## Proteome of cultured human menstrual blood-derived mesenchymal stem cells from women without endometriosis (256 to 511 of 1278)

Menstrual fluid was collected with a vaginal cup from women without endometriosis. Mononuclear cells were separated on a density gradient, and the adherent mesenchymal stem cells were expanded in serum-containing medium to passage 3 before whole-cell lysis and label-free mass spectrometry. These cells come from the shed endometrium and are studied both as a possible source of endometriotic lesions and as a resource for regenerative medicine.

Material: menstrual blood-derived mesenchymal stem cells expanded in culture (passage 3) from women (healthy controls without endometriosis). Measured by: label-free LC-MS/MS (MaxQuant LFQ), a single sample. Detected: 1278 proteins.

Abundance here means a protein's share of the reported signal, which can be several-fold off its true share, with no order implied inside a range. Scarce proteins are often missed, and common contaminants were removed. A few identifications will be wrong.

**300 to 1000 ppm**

| gene | accession | protein |
| --- | --- | --- |
| A0A1W2PNV4 | A0A1W2PNV4 | Actin-related protein 2/3 complex subunit 1A |
| ACAT2 | Q9BWD1 | Acetyl-CoA acetyltransferase, cytosolic |
| ACTR3 | P61158 | Actin-related protein 3 |
| ANXA11 | P50995 | Annexin A11 |
| ARF1/ARF3 | P84077 | ADP-ribosylation factor 1 |
| ARPC1B | O15143 | Actin-related protein 2/3 complex subunit 1B |
| ATP5F1A | P25705 | ATP synthase F(1) complex subunit alpha, mitochondrial |
| ATP5F1B | P06576 | ATP synthase F(1) complex subunit beta, mitochondrial |
| ATP6V1B2 | P21281 | V-type proton ATPase subunit B, brain isoform |
| BAG2 | O95816 | BAG family molecular chaperone regulator 2 |
| BANF1 | O75531 | Barrier-to-autointegration factor |
| BASP1 | P80723 | Brain acid soluble protein 1 |
| BTF3 | P20290 | Transcription factor BTF3 |
| CAD | P27708 | Multifunctional protein CAD |
| CAPZA2 | P47755 | F-actin-capping protein subunit alpha-2 |
| CAPZB | P47756 | F-actin-capping protein subunit beta |
| CARHSP1 | Q9Y2V2 | Calcium-regulated heat-stable protein 1 |
| CCT2 | P78371 | T-complex protein 1 subunit beta |
| CCT4 | P50991 | T-complex protein 1 subunit delta |
| CCT5 | P48643 | T-complex protein 1 subunit epsilon |
| CCT6A | P40227 | T-complex protein 1 subunit zeta |
| CCT7 | Q99832 | T-complex protein 1 subunit eta |
| CCT8 | P50990 | T-complex protein 1 subunit theta |
| CD59 | P13987 | CD59 glycoprotein |
| CD81 | P60033 | CD81 antigen |
| CEP164 | Q9UPV0 | Centrosomal protein of 164 kDa |
| CEP250 | Q9BV73 | Centrosome-associated protein CEP250 |
| COL12A1 | Q99715 | Collagen alpha-1(XII) chain |
| COL1A1 | P02452 | Collagen alpha-1(I) chain |
| COL6A3 | P12111 | Collagen alpha-3(VI) chain |
| COPB1 | P53618 | Coatomer subunit beta |
| COTL1 | Q14019 | Coactosin-like protein |
| CSTB | P04080 | Cystatin-B |
| CTNNA1 | P35221 | Catenin alpha-1 |
| CTSC | P53634 | Dipeptidyl peptidase 1 |
| CTSD | P07339 | Cathepsin D |
| DCTN2 | Q13561 | Dynactin subunit 2 |
| DDX39B | Q13838 | Spliceosome RNA helicase DDX39B |
| DYNLRB1/DYNLRB2 | Q9NP97 | Dynein light chain roadblock-type 1 |
| EEF1B2 | P24534 | Elongation factor 1-beta |
| EIF1 | P41567 | Eukaryotic translation initiation factor 1 |
| EIF3L | Q9Y262 | Eukaryotic translation initiation factor 3 subunit L |
| EIF4A2 | Q14240 | Eukaryotic initiation factor 4A-II |
| EIF4G1 | Q04637 | Eukaryotic translation initiation factor 4 gamma 1 |
| EIF4H | Q15056 | Eukaryotic translation initiation factor 4H |
| FASN | P49327 | Fatty acid synthase |
| FAU | P62861 | Ubiquitin-like FUBI-ribosomal protein eS30 fusion protein |
| FKBP10 | Q96AY3 | Peptidyl-prolyl cis-trans isomerase FKBP10 |
| FKBP1A | P62942 | Peptidyl-prolyl cis-trans isomerase FKBP1A |
| FKBP3 | Q00688 | Peptidyl-prolyl cis-trans isomerase FKBP3 |
| FUBP1 | Q96AE4 | Far upstream element-binding protein 1 |
| G3BP1 | Q13283 | Ras GTPase-activating protein-binding protein 1 |
| G6PD | P11413 | Glucose-6-phosphate 1-dehydrogenase |
| GART | P22102 | Trifunctional purine biosynthetic protein adenosine-3 |
| GBE1 | Q04446 | 1,4-alpha-glucan-branching enzyme |
| GNAI2 | P04899 | Guanine nucleotide-binding protein G(i) subunit alpha-2 |
| GNB1 | P62873 | Guanine nucleotide-binding protein G(I)/G(S)/G(T) subunit beta-1 |
| GNS | P15586 | N-acetylglucosamine-6-sulfatase |
| GPI | P06744 | Glucose-6-phosphate isomerase |
| GSTO1 | P78417 | Glutathione S-transferase omega-1 |
| H1-2/H1-4/H1-3 | P16403 | Histone H1.2 |
| HDLBP | Q00341 | Vigilin |
| HEXB | P07686 | Beta-hexosaminidase subunit beta |
| HLA-B | P01889 | HLA class I histocompatibility antigen, B alpha chain |
| HNRNPA0 | Q13151 | Heterogeneous nuclear ribonucleoprotein A0 |
| HNRNPAB | Q99729 | Heterogeneous nuclear ribonucleoprotein A/B |
| HNRNPL | P14866 | Heterogeneous nuclear ribonucleoprotein L |
| HSPA1A/HSPA1B | P0DMV8 | Heat shock 70 kDa protein 1A |
| HSPA2 | P54652 | Heat shock-related 70 kDa protein 2 |
| HSPE1 | P61604 | 10 kDa heat shock protein, mitochondrial |
| IGFBP7 | Q16270 | Insulin-like growth factor-binding protein 7 |
| ILF3 | Q12906 | Interleukin enhancer-binding factor 3 |
| ILK | Q13418 | Scaffold protein ILK |
| IQGAP1 | P46940 | Ras GTPase-activating-like protein IQGAP1 |
| ITGB1 | P05556 | Integrin beta-1 |
| JPT1 | Q9UK76 | Jupiter microtubule associated homolog 1 |
| KHDRBS1 | Q07666 | KH domain-containing, RNA-binding, signal transduction-associated protein 1 |
| KHSRP | Q92945 | Far upstream element-binding protein 2 |
| KPNB1 | Q14974 | Importin subunit beta-1 |
| KRT18 | P05783 | Keratin, type I cytoskeletal 18 |
| LAMB1 | P07942 | Laminin subunit beta-1 |
| LAMP1 | P11279 | Lysosome-associated membrane glycoprotein 1 |
| LOXL2 | Q9Y4K0 | Lysyl oxidase homolog 2 |
| MAP4 | P27816 | Microtubule-associated protein 4 |
| MARCKS | P29966 | Myristoylated alanine-rich C-kinase substrate |
| MATR3 | P43243 | Matrin-3 |
| MDH1 | P40925 | Malate dehydrogenase, cytoplasmic |
| MDH2 | P40926 | Malate dehydrogenase, mitochondrial |
| MTOR | P42345 | Serine/threonine-protein kinase mTOR |
| MTPN | P58546 | Myotrophin |
| MYDGF | Q969H8 | Myeloid-derived growth factor |
| MYLK | Q15746 | Myosin light chain kinase, smooth muscle |
| MYO1C | O00159 | Unconventional myosin-Ic |
| NACA | E9PAV3 | Nascent polypeptide-associated complex subunit alpha, muscle-specific form |
| NAP1L1 | P55209 | Nucleosome assembly protein 1-like 1 |
| NEDD8 | Q15843 | Ubiquitin-like protein NEDD8 |
| NIBAN2 | Q96TA1 | Protein Niban 2 |
| NONO | Q15233 | Non-POU domain-containing octamer-binding protein |
| NQO1 | P15559 | NAD(P)H dehydrogenase [quinone] 1 |
| NT5E | P21589 | 5'-nucleotidase |
| NUTF2 | P61970 | Nuclear transport factor 2 |
| PA2G4 | Q9UQ80 | Proliferation-associated protein 2G4 |
| PABPC1 | P11940 | Polyadenylate-binding protein 1 |
| PAFAH1B2 | P68402 | Platelet-activating factor acetylhydrolase IB subunit alpha2 |
| PAICS | P22234 | Bifunctional phosphoribosylaminoimidazole carboxylase/phosphoribosylaminoimidazole succinocarboxamide synthetase |
| PDLIM4 | P50479 | PDZ and LIM domain protein 4 |
| PGD | P52209 | 6-phosphogluconate dehydrogenase, decarboxylating |
| PHB1 | P35232 | Prohibitin 1 |
| PLS3 | P13797 | Plastin-3 |
| PPME1 | Q9Y570 | Protein phosphatase methylesterase 1 |
| PPP1CB | P62140 | Serine/threonine-protein phosphatase PP1-beta catalytic subunit |
| PRDX5 | P30044 | Peroxiredoxin-5, mitochondrial |
| PSAT1 | Q9Y617 | Phosphoserine aminotransferase |
| PSMA1 | P25786 | Proteasome subunit alpha type-1 |
| PSMA6 | P60900 | Proteasome subunit alpha type-6 |
| PSMB1 | P20618 | Proteasome subunit beta type-1 |
| PSMB7 | Q99436 | Proteasome subunit beta type-7 |
| PSMD13 | Q9UNM6 | 26S proteasome non-ATPase regulatory subunit 13 |
| PSME1 | Q06323 | Proteasome activator complex subunit 1 |
| PTMA | P06454 | Prothymosin alpha |
| PTMS | P20962 | Parathymosin |
| PYGB | P11216 | Glycogen phosphorylase, brain form |
| RAB1B/RAB1C | Q9H0U4 | Ras-related protein Rab-1B |
| RAD23B | P54727 | UV excision repair protein RAD23 homolog B |
| RANBP1 | P43487 | Ran-specific GTPase-activating protein |
| RCN1 | Q15293 | Reticulocalbin-1 |
| RHOA | P61586 | Transforming protein RhoA |
| RPL10 | P27635 | Large ribosomal subunit protein uL16 |
| RPL13A/RPL13AP3 | P40429 | Large ribosomal subunit protein uL13 |
| RPL14 | P50914 | Large ribosomal subunit protein eL14 |
| RPL15 | P61313 | Large ribosomal subunit protein eL15 |
| RPL17 | P18621 | Large ribosomal subunit protein uL22 |
| RPL18A | Q02543 | Large ribosomal subunit protein eL20 |
| RPL23 | P62829 | Large ribosomal subunit protein uL14 |
| RPL23A | P62750 | Large ribosomal subunit protein uL23 |
| RPL24 | P83731 | Large ribosomal subunit protein eL24 |
| RPL26/RPL26L1 | P61254 | Large ribosomal subunit protein uL24 |
| RPL27 | P61353 | Large ribosomal subunit protein eL27 |
| RPL28 | P46779 | Large ribosomal subunit protein eL28 |
| RPL30 | P62888 | Large ribosomal subunit protein eL30 |
| RPL35 | P42766 | Large ribosomal subunit protein uL29 |
| RPL5 | P46777 | Large ribosomal subunit protein uL18 |
| RPL9 | P32969 | Large ribosomal subunit protein uL6 |
| RPS10/RPS10P5 | P46783 | Small ribosomal subunit protein eS10 |
| RPS15 | P62841 | Small ribosomal subunit protein uS19 |
| RPS16 | P62249 | Small ribosomal subunit protein uS9 |
| RPS17 | P08708 | Small ribosomal subunit protein eS17 |
| RPS19 | P39019 | Small ribosomal subunit protein eS19 |
| RPS21 | P63220 | Small ribosomal subunit protein eS21 |
| RPS6 | P62753 | Small ribosomal subunit protein eS6 |
| RPS9 | P46781 | Small ribosomal subunit protein uS4 |
| SAR1A | Q9NR31 | Small COPII coat GTPase SAR1A |
| SCARB2 | Q14108 | Lysosome membrane protein 2 |
| SCP2 | P22307 | Sterol carrier protein 2 |
| SCYL1 | Q96KG9 | N-terminal kinase-like protein |
| SEC23A | Q15436 | Protein transport protein Sec23A |
| SEPTIN7 | Q16181 | Septin-7 |
| SEPTIN9 | Q9UHD8 | Septin-9 |
| SH3BGRL | O75368 | Adapter SH3BGRL |
| SND1 | Q7KZF4 | Staphylococcal nuclease domain-containing protein 1 |
| SNRPA | P09012 | U1 small nuclear ribonucleoprotein A |
| SNRPD1 | P62314 | Small nuclear ribonucleoprotein Sm D1 |
| SNRPD3 | P62318 | Small nuclear ribonucleoprotein Sm D3 |
| SNRPE | P62304 | Small nuclear ribonucleoprotein E |
| SOD2 | P04179 | Superoxide dismutase [Mn], mitochondrial |
| SPARC | P09486 | SPARC |
| SPTBN1 | Q01082 | Spectrin beta chain, non-erythrocytic 1 |
| SRP14 | P37108 | Signal recognition particle 14 kDa protein |
| SRSF1 | Q07955 | Serine/arginine-rich splicing factor 1 |
| SRSF2 | Q01130 | Serine/arginine-rich splicing factor 2 |
| ST13/ST13P4/ST13P5 | P50502 | Hsc70-interacting protein |
| STK24 | Q9Y6E0 | Serine/threonine-protein kinase 24 |
| SYNCRIP | O60506 | Heterogeneous nuclear ribonucleoprotein Q |
| TBCA | O75347 | Tubulin-specific chaperone A |
| TGFB1I1 | O43294 | Transforming growth factor beta-1-induced transcript 1 protein |
| THY1 | P04216 | Thy-1 membrane glycoprotein |
| TRIM28 | Q13263 | Transcription intermediary factor 1-beta |
| TUBA1C | Q9BQE3 | Tubulin alpha-1C chain |
| TXNDC5 | Q8NBS9 | Thioredoxin domain-containing protein 5 |
| TXNL1 | O43396 | Thioredoxin-like protein 1 |
| UBA1 | P22314 | Ubiquitin-like modifier-activating enzyme 1 |
| UBE2L3/UBE2L5 | P68036 | Ubiquitin-conjugating enzyme E2 L3 |
| UBE2N/UBE2NL | P61088 | Ubiquitin-conjugating enzyme E2 N |
| UGDH | O60701 | UDP-glucose 6-dehydrogenase |
| VPS51 | Q9UID3 | Vacuolar protein sorting-associated protein 51 homolog |
| WARS1 | P23381 | Tryptophan--tRNA ligase, cytoplasmic |
| XRCC5 | P13010 | X-ray repair cross-complementing protein 5 |
| XRCC6 | P12956 | X-ray repair cross-complementing protein 6 |

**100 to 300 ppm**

| gene name | accession | name |
| --- | --- | --- |
| ABRACL | Q9P1F3 | Costars family protein ABRACL |
| ACTR1A | P61163 | Alpha-centractin |
| ALDOC | P09972 | Fructose-bisphosphate aldolase C |
| AP2B1 | P63010 | AP-2 complex subunit beta |
| ARCN1 | P48444 | Coatomer subunit delta |
| ATOX1 | O00244 | Copper transport protein ATOX1 |
| CAND1 | Q86VP6 | Cullin-associated NEDD8-dissociated protein 1 |
| CAV1 | E9PCT5 | Caveolin |
| CAVIN3 | Q969G5 | Caveolae-associated protein 3 |
| CBX3 | Q13185 | Chromobox protein homolog 3 |
| CKAP4 | Q07065 | Cytoskeleton-associated protein 4 |
| CS | O75390 | Citrate synthase, mitochondrial |
| CYB5B | O43169 | Cytochrome b5 type B |
| DDX3X | O00571 | ATP-dependent RNA helicase DDX3X |
| DHX9 | Q08211 | ATP-dependent RNA helicase A |
| EHD3 | Q9NZN3 | EH domain-containing protein 3 |
| EMILIN1 | Q9Y6C2 | EMILIN-1 |
| ERP44 | Q9BS26 | Endoplasmic reticulum resident protein 44 |
| EWSR1 | Q01844 | RNA-binding protein EWS |
| FUS | P35637 | RNA-binding protein FUS |
| GARS1 | P41250 | Glycine--tRNA ligase |
| GLO1 | Q04760 | Lactoylglutathione lyase |
| GRHPR | Q9UBQ7 | Glyoxylate reductase/hydroxypyruvate reductase |
| H2AX/H2AC21/H2AC1 | P16104 | Histone H2AX |
| HSPG2 | P98160 | Basement membrane-specific heparan sulfate proteoglycan core protein |
| HSPH1 | Q92598 | Heat shock protein 105 kDa |
| HYOU1 | Q9Y4L1 | Hypoxia up-regulated protein 1 |
| KRT8 | P05787 | Keratin, type II cytoskeletal 8 |
| LAMC1 | P11047 | Laminin subunit gamma-1 |
| LIMS1 | P48059 | LIM and senescent cell antigen-like-containing domain protein 1 |
| LMNB1 | P20700 | Lamin-B1 |
| MACROH2A1 | O75367 | Core histone macro-H2A.1 |
| MFGE8 | Q08431 | Lactadherin |
| MYOF | Q9NZM1 | Myoferlin |
| NARS1 | O43776 | Asparagine--tRNA ligase, cytoplasmic |
| NNMT | P40261 | Nicotinamide N-methyltransferase |
| NUDT21 | O43809 | Cleavage and polyadenylation specificity factor subunit 5 |
| P4HA2 | O15460 | Prolyl 4-hydroxylase subunit alpha-2 |
| PARVA | Q9NVD7 | Alpha-parvin |
| PFDN5 | Q99471 | Prefoldin subunit 5 |
| PFN2 | P35080 | Profilin-2 |
| PHB2 | Q99623 | Prohibitin-2 |
| PPP2CA | P67775 | Serine/threonine-protein phosphatase 2A catalytic subunit alpha isoform |
| PSMA7 | O14818 | Proteasome subunit alpha type-7 |
| PSMB2 | P49721 | Proteasome subunit beta type-2 |
| PSMD4 | P55036 | 26S proteasome non-ATPase regulatory subunit 4 |
| PTGES3 | Q15185 | Prostaglandin E synthase 3 |
| RAC1/RAC3/RAC2 | P63000 | Ras-related C3 botulinum toxin substrate 1 |
| RBMX/RBMXL1 | P38159 | RNA-binding motif protein, X chromosome |
| RBP1 | P09455 | Retinol-binding protein 1 |
| RPL19 | P84098 | Large ribosomal subunit protein eL19 |
| RPS23 | P62266 | Small ribosomal subunit protein uS12 |
| RPS26/RPS26P11 | P62854 | Small ribosomal subunit protein eS26 |
| RPS27L/RPS27 | Q71UM5 | Ribosomal protein eS27-like |
| RSU1 | Q15404 | Ras suppressor protein 1 |
| SARS1 | P49591 | Serine--tRNA ligase, cytoplasmic |
| SEC13 | P55735 | Protein SEC13 homolog |
| SEC31A | O94979 | Protein transport protein Sec31A |
| SNRPB/SNRPN | P14678 | Small nuclear ribonucleoprotein-associated proteins B and B' |
| SNU13 | P55769 | NHP2-like protein 1 |
| STIP1 | P31948 | Stress-induced-phosphoprotein 1 |
| STRAP | Q9Y3F4 | Serine-threonine kinase receptor-associated protein |
| TMED10 | P49755 | Transmembrane emp24 domain-containing protein 10 |
| UBE2V1/UBE2V2 | Q13404 | Ubiquitin-conjugating enzyme E2 variant 1 |
| USO1 | O60763 | General vesicular transport factor p115 |
| VASP | P50552 | Vasodilator-stimulated phosphoprotein |
| VPS29 | Q9UBQ0 | Vacuolar protein sorting-associated protein 29 |
| YWHAH | Q04917 | 14-3-3 protein eta |